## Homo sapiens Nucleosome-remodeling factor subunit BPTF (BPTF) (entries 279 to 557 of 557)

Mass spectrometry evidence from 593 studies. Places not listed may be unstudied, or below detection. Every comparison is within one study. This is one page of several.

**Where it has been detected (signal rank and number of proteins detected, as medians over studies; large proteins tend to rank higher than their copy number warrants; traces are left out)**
• U251 cells [rank 3500 of 6600 (2 studies)]
• aortic smooth muscle cells [rank 3100 of 5300 (1 study)]
• memory T cells [rank 3200 of 5500 (1 study)]
• HUVEC-CS cells [rank 3400 of 5900 (1 study)]
• AMO-1 cells [rank 3200 of 5300 (1 study)]
• SW620 cells [rank 3600 of 6800 (3 studies, 2100 to 4000)]
• DLD-1 cells [rank 4100 of 8900 (3 studies, 1800 to 4600)]
• RCC4 cells [rank 3500 of 6300 (1 study)]
• valve interstitial cells [rank 3800 of 7600 (1 study)]
• dermal microvascular endothelial cells [rank 3600 of 6700 (2 studies, 3000 to 4200)]
• retinal pigment epithelium [rank 3700 of 7100 (1 study)]
• THP-1 macrophages [rank 3300 of 5500 (3 studies, 900 to 3500)]
• EBC-1 cells [rank 3700 of 7100 (1 study)]
• PNT1A cells [rank 3300 of 5300 (1 study)]
• MCF10A cells [rank 3800 of 7200 (5 studies, 2100 to 4700)]
• SCC13 cells [rank 3000 of 4400 (1 study)]
• H460 cells [rank 3700 of 6500 (1 study)]
• mesangial cells [rank 3800 of 6800 (1 study)]
• SW1463 cells [rank 4200 of 8600 (1 study)]
• telencephalic organoids [rank 3500 of 5900 (1 study)]
• H441 cells [rank 4000 of 7600 (3 studies, 2000 to 4300)]
• liver sinusoidal endothelial cells [rank 3800 of 6800 (1 study)]
• CD4+CCR6+ T cells [rank 3300 of 5000 (1 study)]
• AsPC-1 cells [rank 3800 of 6700 (1 study)]
• A375 cells [rank 3700 of 6200 (9 studies, middle half 2600 to 4200)]
• U-87 MG cells [rank 4200 of 7900 (2 studies, 3900 to 4500)]
• iPSC-derived endothelial cells [rank 3900 of 6700 (1 study)]
• GAMG cells [rank 4000 of 7000 (2 studies, 3800 to 4200)]
• U1 cells (Homo sapiens with Human immunodeficiency virus 1) [rank 3800 of 6400 (1 study)]
• VL-17A cells [rank 3800 of 6100 (1 study)]
• cerebral cortex [rank 3600 of 5600 (1 study)]
• skin fibroblasts [rank 4100 of 7300 (2 studies, 3500 to 4800)]
• cancer-associated fibroblasts [rank 4000 of 6700 (2 studies, 3400 to 4500)]
• adrenal gland [rank 3800 of 6300 (1 study)]
• peripheral blood AML blasts [rank 3600 of 5500 (1 study)]
• LNCaP cells [rank 4000 of 6500 (4 studies, 3300 to 4000)]
• LM3 cells [rank 3600 of 5300 (1 study)]
• iPSC-derived midbrain progenitor cells [rank 4000 of 6700 (1 study)]
• craniopharyngioma [rank 3600 of 5300 (1 study)]
• DKFZ-BT40 cells [rank 3700 of 5600 (1 study)]
• CD8+ CAR-T cells [rank 3900 of 6400 (1 study)]
• MV4-11 cells [rank 4100 of 7000 (4 studies, 2500 to 5000)]
• brain organoids (Homo sapiens with Oropouche virus) [rank 3600 of 5200 (1 study)]
• iPSC-derived myoblasts [rank 3700 of 5700 (1 study)]
• iPSC-derived astrocytes [rank 3900 of 6100 (2 studies, 3100 to 4700)]
• SK-MEL-147 cells [rank 4400 of 8000 (1 study)]
• HUVEC [rank 4600 of 8500 (3 studies, 3800 to 5000)]
• SCaBER cells [rank 3700 of 5400 (1 study)]
• enteroids [rank 4000 of 6300 (1 study)]
• DU145 cells [rank 3900 of 6000 (1 study)]
• OECM-1 cells [rank 4200 of 6700 (1 study)]
• LPS141 cells [rank 4200 of 6600 (1 study)]
• prostate cancer cells [rank 4700 of 8400 (2 studies, 3600 to 5900)]
• colon [rank 3900 of 5600 (2 studies, 3000 to 4700)]
• cultured adipocytes [rank 4000 of 6000 (1 study)]
• pancreatic tumor [rank 4700 of 8200 (2 studies, 4400 to 5000)]
• articular chondrocytes [rank 4400 of 7200 (1 study)]
• HMy2.C1R cells [rank 4600 of 7700 (1 study)]
• A431 cells [rank 4700 of 8000 (2 studies, 4300 to 5100)]
• PANC-1 cells [rank 4700 of 7800 (3 studies, 3200 to 5000)]
• BLM cells [rank 4700 of 7700 (1 study)]
• mobilized peripheral blood CD34+ cells [rank 4900 of 8300 (1 study)]
• synovial fibroblasts [rank 4200 of 6000 (1 study)]
• midbrain organoids [rank 4300 of 6300 (1 study)]
• NCI-H2030 cells [rank 4800 of 7900 (1 study)]
• prostate cancer organoids [rank 4600 of 7100 (1 study)]
• KM12C cells [rank 4500 of 6800 (1 study)]
• endothelial colony forming cells [rank 5000 of 8300 (1 study)]
• placenta barrier model [rank 4700 of 7200 (1 study)]
• KM12SM cells [rank 4500 of 6700 (1 study)]
• patient-derived tumoroids [rank 4500 of 6600 (1 study)]
• cholangiocytes [rank 4800 of 7500 (1 study)]
• NCI-H1975 cells [rank 5000 of 7900 (1 study)]
• kidney endothelial cells [rank 5200 of 8500 (1 study)]
• lung endothelial cells [rank 5300 of 8500 (1 study)]
• brain endothelial cells [rank 5300 of 8500 (1 study)]
• aortic endothelial cells [rank 5300 of 8600 (1 study)]
• colon organoids [rank 5000 of 7500 (1 study)]
• WM239A cells [rank 4900 of 7200 (1 study)]
• head and neck squamous cell carcinoma tumor [rank 5600 of 9200 (1 study)]
• leukemic stem/progenitor cells [rank 5300 of 7800 (1 study)]
• cardiac endothelial cells [rank 5600 of 8400 (1 study)]
• liver endothelial cells [rank 5700 of 8400 (1 study)]
• colorectal tumor [rank 6300 of 10000 (1 study)]
• iPSC-derived dopaminergic neurons [rank 5900 of 8800 (1 study)]
• blood outgrowth endothelial cells [rank 5800 of 8300 (1 study)]

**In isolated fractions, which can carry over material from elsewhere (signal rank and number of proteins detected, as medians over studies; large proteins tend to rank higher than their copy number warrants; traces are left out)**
• Huh7 cells, nucleus [rank 74 of 4200 (1 study)]
• RPE1 cells, chromatin [rank 250 of 4600 (1 study)]
• HEK293 cells, chromatin [rank 260 of 4500 (1 study)]
• fibroblasts, nucleus (Homo sapiens with Murine respirovirus) [rank 420 of 6600 (1 study)]
• fibroblasts, nucleus [rank 440 of 6600 (1 study)]
• HEK293 cells, polysome fractions 11-20 [rank 420 of 2300 (1 study)]
• HAP1 cells, nucleus [rank 450 of 2400 (1 study)]
• HEK293 cells, Sarkosyl-soluble fraction [rank 680 of 3300 (1 study)]
• KBM-7 cells, chromatin [rank 860 of 3200 (1 study)]
• HCT116 cells, nucleus [rank 940 of 3700 (2 studies, 700 to 1200)]
• HEK293 cells, nucleoplasm [rank 920 of 3400 (1 study)]
• HEK293F cells, nucleus [rank 1200 of 5100 (1 study)]
• angular gyrus, sarkosyl-insoluble fraction [rank 1100 of 4000 (1 study)]
• foreskin fibroblasts, nucleus [rank 1200 of 4500 (1 study)]
• glioblastoma cells, mitochondria-associated membranes [rank 1600 of 7500 (1 study)]
• HEK293T cells, microsomes [rank 1600 of 6400 (1 study)]
• naive pluripotent stem cells, chromatin [rank 1600 of 5600 (1 study)]
• fibroblasts, organelles [rank 2000 of 6700 (1 study)]

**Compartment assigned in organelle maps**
• nucleus [NCI-H1568 cells, NCI-H1975 cells, NCI-H2009 cells, NCI-H727 cells, U2OS cells, HEK293 cells, iNeurons]
• chromatin [U2OS cells, THP-1 cells, A549 cells]
• nucleus, including speckles [HCC827 cells, MCF7 cells, NCI-H322 cells, U251 cells]

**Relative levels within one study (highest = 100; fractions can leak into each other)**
• MCF7 cells 100, SK-BR-3 cells 86, LCC2 cells 74, HCC1954 cells 59, down to BT-549 cells 40
• MCF7 cells 100, MDA-MB-157 cells 71, HCC1419 cells 64, CAL-51 cells 55, down to BT-20 cells 44
• MDA-MB-453 cells 100, HCC1599 cells 65, SUM185PE cells 61, MDA-MB-468 cells 47, down to BT-549 cells 39
• induced pluripotent stem cells 100, embryoid bodies 93, foreskin fibroblasts 37
• induced pluripotent stem cells 100, HT-29 cells 78, RKO cells 54
• embryonic stem cells 100, embryoid bodies 83, foreskin fibroblasts 52
• embryonic stem cells 100, embryoid bodies 76, foreskin fibroblasts 47
• RS4;11 cells 100, THP-1 cells 100, Kasumi-1 cells 93, OCI-AML3 cells 90, down to MOLM-13 cells 45
• PF-382 cells 100, MOLT-3 cells 93, P12-ICHIKAWA cells 92, MOLT-14 cells 87, down to BE-13 cells 31
• MOLT-3 cells 100, COG-LL-402h cells 99, MOLT-14 cells 95, COG-LL-319h cells 88, down to DND-41 cells 42
• SK-BR-3 cells membranes 100
• induced pluripotent stem cells 100, iPSC-derived endothelial cells 12, HUVEC 10
• HEK293T cells 100, Jurkat cells 91, SK-N-AS cells 66, CAL-33 cells 47
• HEK293T cells 100, HCT116 cells 86, U2OS cells 69, RPE1 cells 56
• MCF7 cells 100, LPS141 cells 46, SK-MEL-2 cells 35, K562 cells 34, down to NCI-H1975 cells 21
• MIA PaCa-2 cells 100, Panc 10.05 cells 74, HPAC cells 48, SW1990 cells 41, down to AsPC-1 cells 23
• fractions of neural stem cells: nucleus 100, whole 9, cytosol 5
• fractions of HEK293T cells: whole 100, microsomes 79, REEP5-positive ER membrane vesicles 45

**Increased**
• thalidomide-degrader-resistant vs parental [human A1847 ovarian cancer cells]: 1.8× (n=4)
• heat shock vs control [crude chromatin fraction of human HEK293 cells]: 1.8× (n=3)
• 25 µM mitragynine (24 h) vs DMSO vehicle [human HT-29 colorectal adenocarcinoma cells]: 1.6× (n=5)
• 50 µM mitragynine (24 h) vs DMSO vehicle [human HT-29 colorectal adenocarcinoma cells]: 1.8× (n=5)
• iPSC 201B7 vs parental dermal fibroblasts [human induced pluripotent stem cells 201B7 vs human dermal fibroblasts HDF1388 in culture]: 3.1× (n=3)
• 10-fold excess cysteine vs complete medium (24 h) [human K562 cells]: 1.9× (n=4)
• large cell neuroendocrine carcinoma vs adenocarcinoma [early-stage non-small cell lung cancer tumours]: 1.4× (n=10)
• retinoic acid in 10% FBS for 6 days vs undifferentiated [human SH-SY5Y neuroblastoma cells]: 1.6× (n=3)
• retinoic acid then retinoic acid plus TPA in 10% FBS for 6 days vs undifferentiated [human SH-SY5Y neuroblastoma cells]: 1.6× (n=3)
• 500 nM decitabine vs untreated [human SKOV3-IP1 ovarian cancer cells]: 2.1× (n=3)
• SW620 vs SW480 cells [human SW620 colorectal adenocarcinoma cells vs human SW480 colorectal adenocarcinoma cells]: 1.3× (n=3)

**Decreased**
• 22Rv1 prostate cancer cells vs benign RWPE-1 cells, both in MEM [human 22Rv1 prostate cancer cells vs human RWPE-1 benign prostate epithelial cells]: 1.6× (n=3)
• day 70 vs day 0 of differentiation [human cerebral organoids derived from stem cells]: 1.4× (n=4)
• day 120 vs day 0 of differentiation [human cerebral organoids derived from stem cells]: 1.5× (n=4)
• cortical organoids (IDMA medium) vs undifferentiated iPSCs [10-week cortical organoids differentiated from human induced pluripotent stem cells vs human induced pluripotent stem cells (UCLiOO017-A-1 line)]: 16× (n=3)
• cortical organoids (BrainPhys medium) vs undifferentiated iPSCs [10-week cortical organoids differentiated from human induced pluripotent stem cells vs human induced pluripotent stem cells (UCLiOO017-A-1 line)]: 36× (n=3)
• menadione vs untreated [human DU145 prostate cancer cells]: 2.1× (n=4)
• embryoid body differentiation vs undifferentiated stem cells [embryoid bodies differentiated from human HS980 embryonic stem cells vs human HS980 embryonic stem cells]: 1.3× (n=3)
• IFNα2a vs untreated, in USP18 knockout [human HAP1 cells]: quantified only in KO (n=3)
• cysteine-free medium vs complete medium (24 h) [human HEK293T cells]: 2.1× (n=4)
• MG132 vs DMSO in cysteine-free medium [human HEK293T cells]: 1.8× (n=4)
• replicative senescent vs proliferative [NP-40-insoluble fraction of human IMR90 lung fibroblasts]: 1.6× (n=4)
• replicative senescent vs proliferative, both ATP-supplemented [NP-40-insoluble fraction of human IMR90 lung fibroblasts]: 1.6× (n=4)
• Inflachromene (5 days) vs untreated [proliferative early-passage human IMR90 lung fibroblasts]: 1.8× (n=3)
• induced hepatocytes vs iPSCs, both control [induced hepatocytes differentiated from human iPSCs in culture vs human induced pluripotent stem cells]: 2.3× (n=5)
• Ngn2-induced neurons (18 days) vs hiPSCs [human hiPSC-derived Ngn2-induced neurons vs human hiPSCs]: 2.5× (n=2)
• day 1 vs day 0 of neuronal differentiation [H9 human embryonic stem cells differentiating into induced neurons by NGN2 induction]: 1.5× (n=2)
• day 2 vs day 0 of neuronal differentiation [H9 human embryonic stem cells differentiating into induced neurons by NGN2 induction]: 2.2× (n=2)
• day 4 vs day 0 of neuronal differentiation [H9 human embryonic stem cells differentiating into induced neurons by NGN2 induction]: 2.5× (n=2)
• day 6 vs day 0 of neuronal differentiation [H9 human embryonic stem cells differentiating into induced neurons by NGN2 induction]: 2.6× (n=2); this study has 3 more such comparisons
• day 7 of neuronal induction vs undifferentiated iPSCs [human iPSC-derived cells carrying doxycycline-inducible NGN2, cultured feeder-free]: 3.2× (n=3)
• day 14 of neuronal induction vs undifferentiated iPSCs [human iPSC-derived cells carrying doxycycline-inducible NGN2, cultured feeder-free]: 2.8× (n=3)
• day 60 vs day 5 of maturation, wild type [human iPSC-derived cardiomyocytes]: 4.7× (n=3)
• day 60 vs day 5 of maturation, cTnC D65A mutant [human iPSC-derived cardiomyocytes]: 5.1× (n=3)
• iPSC-derived endothelial cells (day 21) vs undifferentiated iPSCs [human iPSC-derived endothelial cells vs human induced pluripotent stem cells]: 7.8× (n=3)
• day 17 of differentiation vs day 0 [human induced pluripotent stem cells differentiated into keratinocytes in culture]: 2.7× (n=5)
• day 7 of neuronal differentiation vs undifferentiated iPSCs [human KOLF2.1J iPSCs differentiated into neurons in culture]: 2× (n=5)
• day 10 of neuronal differentiation vs undifferentiated iPSCs [human KOLF2.1J iPSCs differentiated into neurons in culture]: 3.3× (n=5)
• day 14 of neuronal differentiation vs undifferentiated iPSCs [human KOLF2.1J iPSCs differentiated into neurons in culture]: 4.5× (n=5)
• day 21 of neuronal differentiation vs undifferentiated iPSCs [human KOLF2.1J iPSCs differentiated into neurons in culture]: 4.7× (n=5)
• day 28 of neuronal differentiation vs undifferentiated iPSCs [human KOLF2.1J iPSCs differentiated into neurons in culture]: 6.5× (n=5)
• day 3 vs day 0 of doxycycline-induced NGN3 differentiation [human NGN3-inducible iPSC-derived neurons (NGN3m line) differentiated in culture]: 1.5× (n=3)
• day 13 of differentiation vs day 0 iPSCs [human Ff-I01 iPSCs differentiated into hepatocyte-like cells in 2D culture]: 1.5× (n=3)
• day 17 of differentiation vs day 0 iPSCs [human Ff-I01 iPSCs differentiated into hepatocyte-like cells in 2D culture]: 1.8× (n=2)
• day 21 of differentiation vs day 0 iPSCs [human Ff-I01 iPSCs differentiated into hepatocyte-like cells in 2D culture]: 2.3× (n=3)
• apical-out suspension culture vs Matrigel culture, both in differentiation medium for 6 days [human jejunal enteroids derived from adult stem cells]: 7.7× (n=4)
• heat shock (0 h recovery) vs mock shock [NP-40-soluble proteins of human K562 cells]: 1.5× (n=3)
• heat shock (1 h recovery) vs mock shock [NP-40-soluble proteins of human K562 cells]: 1.6× (n=3)
• heat shock (2 h recovery) vs mock shock [NP-40-soluble proteins of human K562 cells]: 1.5× (n=3)
• heat shock (3 h recovery) vs mock shock [NP-40-soluble proteins of human K562 cells]: 1.4× (n=3)
• differentiation day 4 (96 h) vs proliferating myoblasts (day -1) [immortalized human KM155C25 skeletal muscle satellite cells]: 1.3× (n=3)
• hepatocellular carcinoma tumor vs adjacent non-tumor tissue [liver tissue from patients with hepatocellular carcinoma]: 2.3× (n=124)
• LNCaP prostate cancer cells vs benign RWPE-1 cells, both in MEM [human LNCaP prostate cancer cells vs human RWPE-1 benign prostate epithelial cells]: 1.6× (n=3)
• 10 nM R1881 vs ethanol vehicle [human LNCaP cells grown in charcoal-stripped serum medium]: 1.7× (n=3)
• long-term estrogen-deprived (LTED) vs parental, both serum-starved and unstimulated [human MCF7 breast cancer cells]: 1.5× (n=3)
• palbociclib (7 days) vs DMSO, in serum-containing medium [human MDA-MB-231 breast cancer cells]: 1.5× (n=2)
• palbociclib (7 days) vs DMSO, serum-free medium for the last 24 h [human MDA-MB-231 breast cancer cells]: 1.6× (n=3)
• TR-57 (150 nM, 48 h) vs DMSO vehicle [human MDA-MB-231 triple-negative breast cancer cells]: 2.1× (n=11)
• doxycycline-induced EWSR1-FLI1 knockdown vs untreated [human MHH-ES-1 Ewing sarcoma cells with doxycycline-inducible EWSR1-FLI1 shRNA]: 1.5× (n=3)
• day 59 duct-like organoids vs day 13 pancreatic progenitors [pancreatic cells differentiated in vitro from human embryonic stem cell line HUES8]: 1.5× (n=3)
• 5 uM brequinar (7 days) vs DMSO [human PaTu-8902 pancreatic cancer cells]: 1.4× (n=3)
• day 8 vs day 0 of neuronal induction, 2D culture [human ReNcell neural stem cells differentiated into neurons]: 1.4× (n=2)
• day 18 vs day 0 of neuronal induction, 2D culture [human ReNcell neural stem cells differentiated into neurons]: 1.8× (n=2)
• day 3 vs day 0 of neuronal induction, 3D culture [human ReNcell neural stem cells differentiated into neurons]: 1.3× (n=2)
• day 8 vs day 0 of neuronal induction, 3D culture [human ReNcell neural stem cells differentiated into neurons]: 1.4× (n=2)
• day 18 vs day 0 of neuronal induction, 3D culture [human ReNcell neural stem cells differentiated into neurons]: 1.3× (n=2)
• palbociclib 6 days vs 2 days [human RPE1 cells arrested in G1 with palbociclib]: 1.3× (n=3)
• palbociclib alone (enlarged) vs palbociclib plus Torin1 for 6 days [human RPE1 cells arrested in G1 with palbociclib]: 1.3× (n=3)
• enlarged cells vs contact-inhibited cells, both in palbociclib for 6 days [human RPE1 cells arrested in G1 with palbociclib]: 1.3× (n=3)
• FT671 vs DMSO, undifferentiated [human SH-SY5Y neuroblastoma cells]: 1.8× (n=3)
• differentiation for 10 days vs undifferentiated, wild type [human SH-SY5Y neuroblastoma cells]: 1.7× (n=3)
• aging vs control [human WI-38 fibroblast cells]: 1.8×

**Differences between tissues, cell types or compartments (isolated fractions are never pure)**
• nucleus vs cytosol, resting cells [Homo sapiens CD4+ T cells]: 10× higher (n=3)
• nucleus vs cytoplasm in mock-infected cells [Homo sapiens cultured cells]: 30× higher (n=4)
• fibroblasts vs iPSCs [Homo sapiens]: 2.7× lower (n=3)
• foreskin fibroblasts vs H9 embryonic stem cells [Homo sapiens]: 1.9× lower (n=3)
• foreskin fibroblasts vs HS980 embryonic stem cells [Homo sapiens]: 2.1× lower (n=3)
• nuclear vs cytoplasmic fraction, mock-infected [Homo sapiens foreskin fibroblasts]: quantified only in Nucleus mock (n=3)
• nuclear fraction vs cytoplasmic fraction [Homo sapiens HEK293F cells]: 9× higher (n=4)
• HUVECs vs iPSCs [Homo sapiens]: 8.5× lower (n=3)
• CD44-negative GLAST-negative oligodendrocyte-like cells vs CD44-positive GLAST-positive astrocyte-like cells [sorted cells of the IDH1-mutant astrocytoma-derived line LGG275 after growth factor withdrawal]: 1.5× higher (n=3)
• nucleus vs whole cell input [human neural stem cells]: 9.8× higher (n=4)
• nucleus vs cytosol [human neural stem cells]: 17× higher (n=4)
• RKO cells vs iPSCs [Homo sapiens]: 1.9× lower (n=3)

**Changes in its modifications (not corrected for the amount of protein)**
• K1358 acetylation (Q12830): MS-275 (3 µM, 24 h) vs untreated [human HAP1 cells]: 1.4× higher (n=3)
• K1358 acetylation (Q12830): HDAC3 knockout with catalytically inactive HDAC3 vs wild type [human HAP1 cells]: 1.4× higher (n=3)
• K2368 acetylation (Q12830): MS-275 (3 µM, 24 h) vs untreated [human HAP1 cells]: 1.3× higher (n=3)
• S1131 phosphorylation (Q12830): 8 days vs 0 min of differentiation [human pluripotent stem cells differentiating into cerebral organoids]: 1.9× lower (n=4)
• S1231 phosphorylation (Q12830): 30 min anti-IgM stimulation vs unstimulated, both with DMSO solvent [human BL-2 Burkitt lymphoma cells]: 1.4× lower (n=2)
• S1231 phosphorylation (Q12830): MRTX1257 (24 h) vs DMSO [human MIA PaCa-2 pancreatic cancer cells]: 1.7× lower (n=4)
• S1231 phosphorylation (Q12830): cisplatin for 24 h vs untreated, V5 control cells [human OVCAR5 ovarian cancer cells]: 2× lower (n=4)
• S1231 phosphorylation (Q12830): cisplatin for 24 h vs untreated, V5-CT45 cells [human OVCAR5 ovarian cancer cells]: 2.9× lower (n=4)
• S1231 phosphorylation (Q12830): vvDD-IL2 vaccinia virus infection vs mock [human PANC-1 pancreatic carcinoma cells]: 1.3× lower (n=4)
• S1231 phosphorylation (Q12830): copanlisib plus subasumstat (24 h) vs vehicle control (24 h) [human pancreatic ductal adenocarcinoma cells]: 1.9× lower (n=3)
• S1231 phosphorylation (Q12830): DYRK1B-SFB overexpression (doxycycline, 36 h) vs DYRK1B control line [human RPE1 epithelial cells]: 1.4× lower (n=2)
• S1231 phosphorylation (Q12830): 4 days vs 0 min of differentiation [human pluripotent stem cells differentiating into cerebral organoids]: 1.4× lower (n=4)
• S1231 phosphorylation (Q12830): 8 days vs 0 min of differentiation [human pluripotent stem cells differentiating into cerebral organoids]: 1.7× lower (n=4)
• S1231 phosphorylation (Q12830): 10 µM ALGERNON (72 h) vs untreated [human U251 glioblastoma cells]: 1.8× higher (n=4)
• S1297 phosphorylation (Q12830): LB-100 (4 µM, 12 h) vs untreated [human SW-480 colorectal adenocarcinoma cells]: 1.6× lower (n=4)
• S1300 phosphorylation (Q12830): hypoxia and glucose deprivation vs normoxia and glucose-replete [human 5637 bladder cancer cells]: 2.2× lower (n=3)
• S1300 phosphorylation (Q12830): 30 min anti-IgM stimulation vs unstimulated, both with DMSO solvent [human BL-2 Burkitt lymphoma cells]: 1.4× higher (n=2)
• S1300 phosphorylation (Q12830): cardiac progenitor cell EVs (30 min) vs PBS [human HMEC-1 microvascular endothelial cells]: 1.8× higher (n=3)
• S1300 phosphorylation (Q12830): vvDD-IL2 vaccinia virus infection vs mock [human PANC-1 pancreatic carcinoma cells]: 1.4× higher (n=4)
• S1300 phosphorylation (Q12830): USP7 inhibitor (4 h) vs untreated [human retinal pigment epithelial cells]: 1.5× higher (n=2)
• S1300 phosphorylation (Q12830): DYRK1B-SFB overexpression (doxycycline, 36 h) vs DYRK1B control line [human RPE1 epithelial cells]: 1.4× lower (n=2)
• S1300 phosphorylation (Q12830): 4 days vs 0 min of differentiation [human pluripotent stem cells differentiating into cerebral organoids]: 1.4× lower (n=4)
• S1300 phosphorylation (Q12830): 8 days vs 0 min of differentiation [human pluripotent stem cells differentiating into cerebral organoids]: 2× lower (n=4)
• S1300 phosphorylation (Q12830): hypoxia and glucose deprivation vs normoxia and glucose-replete [human T24 bladder cancer cells]: 2.3× lower (n=3)
• S1310 phosphorylation (Q12830): HBSS starvation (1 h) vs fed DMEM [human A549 cells]: 2.7× higher (n=6)
• S1310 phosphorylation (Q12830): 30 min anti-IgM stimulation vs unstimulated, both with DMSO solvent [human BL-2 Burkitt lymphoma cells]: 2.5× higher (n=2)
• S1310 phosphorylation (Q12830): bFGF (50 ng/ml, 5 min) vs PBS, both with DMSO pretreatment [human D425 medulloblastoma cells]: 1.5× lower (n=3)
• S1310 phosphorylation (Q12830): bFGF (50 ng/ml, 5 min) vs PBS, both with Prostetin pretreatment [human D425 medulloblastoma cells]: 1.6× lower (n=3)
• S1310 phosphorylation (Q12830): 10% serum (10 min) vs untreated [human HaCaT cells]: 4.4× higher (n=4)
• S1310 phosphorylation (Q12830): DYRK1A(WT)-SFB overexpression vs parental [human RPE-1 retinal pigment epithelial cells]: 1.7× higher (n=4)
• S1310 phosphorylation (Q12830): kinase-dead DYRK1A(K188R)-SFB vs wild-type DYRK1A-SFB overexpression [human RPE-1 retinal pigment epithelial cells]: 1.9× lower (n=4)
• S1615 phosphorylation (Q12830): 30 min anti-IgM stimulation vs unstimulated, both with DMSO solvent [human BL-2 Burkitt lymphoma cells]: 1.6× higher (n=2)
• S1681 phosphorylation (Q12830): copanlisib plus subasumstat (24 h) vs vehicle control (24 h) [human pancreatic ductal adenocarcinoma cells]: 1.5× higher (n=3)
• S1827 phosphorylation (Q12830): 10% serum (10 min) vs untreated [human HaCaT cells]: 6.8× lower (n=4)
• S1827 phosphorylation (Q12830): 10% serum (10 min) vs untreated [human MIA PaCa-2 cells]: 36× higher (n=4)
• S2098 phosphorylation (Q12830): HBSS starvation (1 h) vs fed DMEM [human A549 cells]: 1.6× lower (n=6)
• S2098 phosphorylation (Q12830): 30 min anti-IgM stimulation vs unstimulated, both with DMSO solvent [human BL-2 Burkitt lymphoma cells]: 2.1× lower (n=2)
• S2098 phosphorylation (Q12830): 10% serum (10 min) vs untreated [human DLD-1 cells]: 1.5× higher (n=4)
• S2098 phosphorylation (Q12830): Salmonella infection for 2 h vs 30 min [human HCT116 cells]: 1.9× lower (n=3)
• S216 phosphorylation (Q12830): DYRK1B-SFB overexpression (doxycycline, 36 h) vs DYRK1B control line [human RPE1 epithelial cells]: 1.7× higher (n=2)
• S216 phosphorylation (Q12830): differentiated adipocytes (solvent) vs preadipocytes [differentiated human SGBS adipocytes at day 12 vs human SGBS preadipocytes]: 18× lower (n=4)
• S216 phosphorylation (Q12830): 8 days vs 0 min of differentiation [human pluripotent stem cells differentiating into cerebral organoids]: 1.3× lower (n=4)
• S2465 phosphorylation (Q12830): monkeypox virus infection (24 h) vs mock [human foreskin fibroblast HFF-1 cells]: 2.5× lower (n=5)
• S2465 phosphorylation (Q12830): ETC-159 (56 h) vs vehicle [orthotopic xenograft tumours of human HPAF-II pancreatic cancer cells in NSG mice]: 1.8× lower (n=5)
• S2471 phosphorylation (Q12830): CT45 siRNA vs control siRNA, carboplatin [human 59M ovarian cancer cells]: 1.7× lower (n=4)
• S2471 phosphorylation (Q12830): Salmonella infection (2 h) vs uninfected [human HCT116 cells]: 1.9× lower (n=3)
• S2471 phosphorylation (Q12830): cisplatin for 24 h vs untreated, V5-CT45 cells [human OVCAR5 ovarian cancer cells]: 2.1× lower (n=4)
• S2471 phosphorylation (Q12830): okadaic acid vs untreated [human retinal pigment epithelial cells]: 1.4× lower (n=3)
• S2471 phosphorylation (Q12830): DYRK1A(WT)-SFB overexpression vs parental [human RPE-1 retinal pigment epithelial cells]: 1.4× higher (n=4)
• S2471 phosphorylation (Q12830): kinase-dead DYRK1A(K188R)-SFB vs wild-type DYRK1A-SFB overexpression [human RPE-1 retinal pigment epithelial cells]: 1.5× lower (n=4)
• S2471 phosphorylation (Q12830): 8 days vs 0 min of differentiation [human pluripotent stem cells differentiating into cerebral organoids]: 1.4× lower (n=4)
• S2682 phosphorylation (Q12830): 4 days vs 0 min of differentiation [human pluripotent stem cells differentiating into cerebral organoids]: 1.5× lower (n=4)
• S2682 phosphorylation (Q12830): 8 days vs 0 min of differentiation [human pluripotent stem cells differentiating into cerebral organoids]: 1.8× lower (n=4)
• S2724 phosphorylation (Q12830): 30 min anti-IgM stimulation vs unstimulated, both with DMSO solvent [human BL-2 Burkitt lymphoma cells]: 1.5× higher (n=2)
• S2724 phosphorylation (Q12830): okadaic acid vs untreated [human retinal pigment epithelial cells]: 2.9× higher (n=3)
• S572 phosphorylation (Q12830): 4 days vs 0 min of differentiation [human pluripotent stem cells differentiating into cerebral organoids]: 1.4× higher (n=4)
• S572 phosphorylation (Q12830): 10 µM ALGERNON (72 h) vs untreated [human U251 glioblastoma cells]: 3.8× lower (n=4)
• S601 phosphorylation (Q12830): 8 days vs 0 min of differentiation [human pluripotent stem cells differentiating into cerebral organoids]: 1.5× lower (n=4)
• S742 phosphorylation (Q12830): copanlisib (24 h) vs vehicle control (24 h) [human pancreatic ductal adenocarcinoma cells]: 1.8× higher (n=3)
• S742 phosphorylation (Q12830): copanlisib plus subasumstat (24 h) vs vehicle control (24 h) [human pancreatic ductal adenocarcinoma cells]: 1.7× higher (n=3)
• S763 phosphorylation (Q12830): DYRK1B-SFB overexpression (doxycycline, 36 h) vs DYRK1B control line [human RPE1 epithelial cells]: 1.7× lower (n=2)
• S763 phosphorylation (Q12830): 4 days vs 0 min of differentiation [human pluripotent stem cells differentiating into cerebral organoids]: 1.4× lower (n=4)
• S763 phosphorylation (Q12830): 8 days vs 0 min of differentiation [human pluripotent stem cells differentiating into cerebral organoids]: 1.8× lower (n=4)
• T1763 phosphorylation (Q12830): 30 min anti-IgM stimulation vs unstimulated, both with DMSO solvent [human BL-2 Burkitt lymphoma cells]: 1.6× lower (n=2)
• T2684 phosphorylation (Q12830): 4 days vs 0 min of differentiation [human pluripotent stem cells differentiating into cerebral organoids]: 1.4× lower (n=4)
• T2684 phosphorylation (Q12830): 8 days vs 0 min of differentiation [human pluripotent stem cells differentiating into cerebral organoids]: 1.6× lower (n=4)
• T739 phosphorylation (Q12830): MRTX1257 (24 h) vs DMSO [human NCI-H358 lung cancer cells]: 1.3× higher (n=4)
• T739 phosphorylation (Q12830): copanlisib (24 h) vs vehicle control (24 h) [human pancreatic ductal adenocarcinoma cells]: 1.7× higher (n=3)
• T739 phosphorylation (Q12830): copanlisib plus subasumstat (24 h) vs vehicle control (24 h) [human pancreatic ductal adenocarcinoma cells]: 1.7× higher (n=3)
• T739 phosphorylation (Q12830): 8 days vs 0 min of differentiation [human pluripotent stem cells differentiating into cerebral organoids]: 1.4× higher (n=4)